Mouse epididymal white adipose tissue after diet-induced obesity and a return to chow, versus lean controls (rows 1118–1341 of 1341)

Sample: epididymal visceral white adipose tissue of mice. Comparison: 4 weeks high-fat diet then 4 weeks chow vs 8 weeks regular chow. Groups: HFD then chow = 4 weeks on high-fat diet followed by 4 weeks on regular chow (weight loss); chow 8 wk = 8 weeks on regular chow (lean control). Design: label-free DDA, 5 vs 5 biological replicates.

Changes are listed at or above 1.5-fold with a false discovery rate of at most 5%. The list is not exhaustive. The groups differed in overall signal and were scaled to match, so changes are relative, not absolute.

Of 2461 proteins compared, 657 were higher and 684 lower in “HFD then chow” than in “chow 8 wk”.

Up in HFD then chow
Dnm2: 1.7×; Arf4: 1.7×; Rps4x: 1.7×; Marcks: 1.7×; Glg1: 1.7×; Ubap2l: 1.7×; Rbm3: 1.7×; Igtp/Irgm2: 1.7×; Hyou1: 1.7×; Bin1: 1.7×; Niban1: 1.7×; Nagk: 1.7×; Rpl10a: 1.7×; Trim28: 1.7×; Septin9: 1.7×.
Psmd6: 1.7×; Plin2: 1.7×; Mindy1: 1.7×; Tln1: 1.7×; Ptma: 1.7×; Snrpa1: 1.7×; Srsf10: 1.7×; Naalad2: 1.7×; Hist1h2bp/H2bc12/H2bc4/…: 1.7×; Tardbp: 1.7×; Fus: 1.7×; Plod3: 1.7×; Copb1: 1.7×; Anp32a: 1.7×; Rps20: 1.7×.
Macroh2a1: 1.7×; Ssr4: 1.7×; Snrnp70: 1.7×; Dpysl2: 1.6×; Pgam1: 1.6×; Ehd4: 1.6×; Srsf3: 1.6×; Rpl6: 1.6×; Rps28: 1.6×; Arhgdia: 1.6×; Farsb: 1.6×; Rpl13: 1.6×; Degs1: 1.6×; Septin11: 1.6×; Hnrnpab: 1.6×.
Arpp19: 1.6×; Capza1: 1.6×; Ppp1r12a: 1.6×; Casp8: 1.6×; Ssrp1: 1.6×; Spag9: 1.6×; Lars1: 1.6×; Pdcd5: 1.6×; Aldh9a1: 1.6×; Kif5b: 1.6×; Stip1: 1.6×; Nars1: 1.6×; Hnrnpc: 1.6×; Itsn1: 1.6×; Dync1li1: 1.6×.
Hnrnpd: 1.6×; Rps16: 1.6×; Ugt1a7: 1.6×; Commd9: 1.6×; Rps5: 1.6×; Ddost: 1.6×; Rpn2: 1.6×; Tmpo: 1.6×; Psmc2: 1.6×; Vim: 1.6×; Canx: 1.6×; Caprin1: 1.6×; Ran: 1.6×; Acox3: 1.6×; Lsm3: 1.6×.
Hsp90ab1: 1.5×; Vwa5a: 1.5×; Erh: 1.5×; Pgk1: 1.5×; Rplp0: 1.5×; Eif3j1/Eif3j2: 1.5×; Ranbp1: 1.5×; Ncstn: 1.5×; Nherf1: 1.5×; Steap3: 1.5×; Hp1bp3: 1.5×; P4hb: 1.5×; Psmc1: 1.5×; Glrx: 1.5×.

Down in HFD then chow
Dld: 1.9×; Iars2: 1.9×; Agpat3: 1.9×; Glrx3: 1.9×; Ndufv2: 1.9×; Vps25: 1.9×; Mfap4: 1.9×; Prdx3: 1.9×; Mpst: 1.9×; Dhrs7b: 1.9×; Ndufb4: 1.9×; Ndufa6: 1.9×; Ndufb10: 1.9×; Hrg: 1.9×; Ces1f: 1.9×; Acadm: 1.9×; Iqgap2: 1.9×; Anxa6: 1.9×; Cfb: 1.9×; Lgals1: 1.9×; Ywhag: 1.9×; Gdi1: 1.9×; S100a13: 1.9×; Apoo: 1.9×; Letm1: 1.9×; Por: 1.9×.
Nln: 1.9×; Slc27a1: 1.8×; Itgb1: 1.8×; Mif: 1.8×; Naxd: 1.8×; Fmr1: 1.8×; Cdc42bpb: 1.8×; Ube2v2/Ube2v1: 1.8×; Carhsp1: 1.8×; Fggy: 1.8×; Aco2: 1.8×; Col4a2: 1.8×; Ehd1: 1.8×; Lama5: 1.8×; Phpt1: 1.8×; Ywhab: 1.8×; Dars1: 1.8×; Tm9sf3: 1.8×; Gstm1: 1.8×; Cox5a: 1.8×; Stoml2: 1.8×; Lpl: 1.8×; Gyg1: 1.8×; Tpi1: 1.8×; Uqcrfs1: 1.8×; Urod: 1.8×.
Mtx2: 1.8×; Ttc21a: 1.8×; Ggt5: 1.8×; Mpp1: 1.8×; Anxa2: 1.8×; Pdcd6: 1.8×; Dtd2: 1.8×; Ogdh: 1.8×; Ppm1f: 1.8×; Etfb: 1.8×; Acad9: 1.8×; Serpina3k: 1.8×; Timm50: 1.8×; Mtap: 1.8×; Pdhb: 1.7×; Uqcrc2: 1.7×; Ndufs4: 1.7×; Cp: 1.7×; Ces1c: 1.7×; Acadsb: 1.7×; Rap1b/Rap1a: 1.7×; Lxn: 1.7×; Prdx5: 1.7×; Suclg1: 1.7×; Rmdn3: 1.7×; Kpna4: 1.7×.
Esyt1: 1.7×; Dlat: 1.7×; Gnb2/Gnb4: 1.7×; Idh1: 1.7×; Sec31a: 1.7×; Rpl18a: 1.7×; Cbr1: 1.7×; Tmem43: 1.7×; Gna13: 1.7×; Nptn: 1.7×; Psma6: 1.7×; Tuba1b: 1.7×; Acaa1a: 1.7×; Aldh1a1: 1.7×; Ergic1: 1.7×; Emc3: 1.7×; Hspd1: 1.7×; Cyb5r3: 1.7×; Uqcrc1: 1.7×; Stim1: 1.6×; Atp5po: 1.6×; Psme2: 1.6×; Aldoa: 1.6×; Coq9: 1.6×; Ywhaq: 1.6×; Sh3glb1: 1.6×.
Adsl: 1.6×; C3: 1.6×; Ephx2: 1.6×; Ighg1: 1.6×; Nme2: 1.6×; Cox6b1: 1.6×; Fam114a1: 1.6×; Rab6a/Rab6b: 1.6×; S100a10: 1.6×; Acp1: 1.6×; Ppid: 1.6×; Myh10: 1.6×; Ndufa4: 1.6×; Sod2: 1.6×; Ighm: 1.6×; Rac1: 1.6×; Vac14: 1.6×; Trap1: 1.6×; Ndufs1: 1.6×; Ola1: 1.6×; Cryz: 1.5×; Atp5f1c: 1.5×; Pmpcb: 1.5×; Cops4: 1.5×; Hmbs: 1.5×; Fga: 1.5×.
Ppp1cb: 1.5×; Sod1: 1.5×; Thbs1: 1.5×; Stard5: 1.5×; Nap1l1: 1.5×.